== Mus musculus Cir1 Corepressor interacting with RBPJ 1 ==

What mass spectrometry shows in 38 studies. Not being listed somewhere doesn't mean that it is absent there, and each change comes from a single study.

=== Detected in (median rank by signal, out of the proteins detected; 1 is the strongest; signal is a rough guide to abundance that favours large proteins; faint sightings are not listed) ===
naive CD4+ T cells [rank 1900 of 4500 (1 study)]
spinal cord macrophages [rank 2900 of 8400 (1 study)]
microglia [rank 2900 of 6800 (2 studies, 2400 to 3400)]
lymph node T cells [rank 3100 of 7000 (1 study)]
mIMCD3 cells [rank 3000 of 5400 (1 study)]
kidney [rank 3600 of 7000 (2 studies, 3200 to 4000)]
immortalized bone marrow-derived macrophages [rank 3500 of 6300 (1 study)]
CGR8 cells [rank 3800 of 6000 (1 study)]
CD8+ T cells [rank 4000 of 6600 (3 studies, 3800 to 4600)]
retina [rank 4400 of 7700 (1 study)]
spleen [rank 4700 of 8300 (2 studies)]
spermatocytes [rank 4700 of 7000 (1 study)]
CD4+ T cells [rank 4900 of 7400 (3 studies, 4400 to 5300)]
round spermatids [rank 4800 of 7000 (1 study)]
testis [rank 6000 of 8900 (2 studies, 4900 to 7100)]
lung [rank 6600 of 9700 (1 study)]

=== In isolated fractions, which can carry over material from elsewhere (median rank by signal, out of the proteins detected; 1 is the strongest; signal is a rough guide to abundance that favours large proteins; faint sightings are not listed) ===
embryonic stem cells, chromatin [rank 1600 of 7900 (1 study)]

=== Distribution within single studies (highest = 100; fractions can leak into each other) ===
fractions of neural stem cells: nucleus 100, whole 47, cytosol 25

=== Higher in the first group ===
CD8+ T cells from wild-type mice; Foxk1 knockout vs wild type, CD3/CD28 stimulation for 24 h: 1.6× (n=4)
intestinal epithelial cells isolated from the colon of mice; wild-type Citrobacter rodentium infection vs uninfected: 1.3× (n=2)
sorted male germ cells from mouse testis; round spermatids vs late diplotene spermatocytes: 2.3× (n=3)
small intestinal crypts of young mice; dietary restriction vs ad libitum feeding: 2.2× (n=4)

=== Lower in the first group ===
splenic CD23+ B cells from mice, purified and stimulated in vitro; TLR9 ligand added vs none, in wild-type B cells stimulated with anti-IgM and anti-CD40: 1.5× (n=4)
splenic CD23+ B cells from mice, purified and stimulated in vitro; TLR9 ligand added vs none, in Rock1 knockout B cells stimulated with anti-IgM and anti-CD40: 1.5× (n=4)
B cells purified from lymph nodes of adult C57BL/6 mice; anti-CD40 (40 h) vs naive: 1.7× (n=3)
B cells purified from lymph nodes of adult C57BL/6 mice; anti-IgM (40 h) vs naive: 1.9× (n=3)
B cells purified from lymph nodes of adult C57BL/6 mice; anti-IgM + anti-CD40 (40 h) vs naive: 2× (n=3)
membrane fraction of bone marrow cells from INR leukemic mice cultured ex vivo; methyl beta-cyclodextrin (24 h) vs vehicle: 1.6× (n=3)
mouse EPP2 pancreatic cancer cells with doxycycline-induced Cas9; Ctu1 knockout vs control, both with 50 nM rapamycin: 1.7× (n=5)
primary hepatocytes isolated from liver of adult male C57BL/6NTac mice and 2D-cultured vs liver of adult male C57BL/6NTac mice; 24 h 2D culture of primary hepatocytes vs whole liver: quantified only in Liver (n=8)
spleen of C57BL/6J mice; 4 weeks vs 1 week of age: 1.6× (n=10)

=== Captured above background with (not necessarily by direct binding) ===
streptavidin pull-downs from mouse N2a cells stably expressing myc-APEX2-CCNF; APEX2-CCNF biotinylation with biotin-phenol vs without biotin-phenol: 2.6× (n=3)

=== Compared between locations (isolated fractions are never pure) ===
Mus musculus; villi vs crypts, both pair-fed: 3.4× higher (n=7)
mouse neural stem cells; nucleus vs whole cell input: 2.1× higher (n=4)
mouse neural stem cells; nucleus vs cytosol: 3.6× higher (n=4)
Mus musculus; epithelial cell-enriched fraction vs whole jejunum tissue: 2.7× higher (n=9)

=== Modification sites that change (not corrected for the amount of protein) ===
S202 phosphorylation (Q9DA19): mouse 3T3-L1 adipocytes differentiated in culture; dexamethasone vs untreated, both insulin-stimulated: 1.7× higher (n=4)
S202 phosphorylation (Q9DA19): quiescent primary lung fibroblasts from mice, grown to confluence in culture; 450 mOsm/l medium vs 350 mOsm/l control, both at 37 °C: 1.3× lower (n=2)
S379 phosphorylation (Q9DA19): mouse Ba/F3 pro-B cells expressing JAK2; JAK2 V617F vs wild-type JAK2, both untreated: 40× lower (n=4)
S379 phosphorylation (Q9DA19): mouse Ba/F3 pro-B cells expressing JAK2; EPO vs untreated, wild-type JAK2: 17× lower (n=4)
S379 phosphorylation (Q9DA19): cortex of 4-6 week-old mice; TrkC D240A;D242A knock-in vs wild type: 1.7× lower (n=4)
S393+S395 phosphorylation (Q9DA19): cortex of 4-6 week-old mice; TrkC D240A;D242A knock-in vs wild type: 1.7× lower (n=4)
S425 phosphorylation (Q9DA19): mouse Ba/F3 pro-B cells expressing JAK2; JAK2 V617F vs wild-type JAK2, both untreated: 5.4× lower (n=4)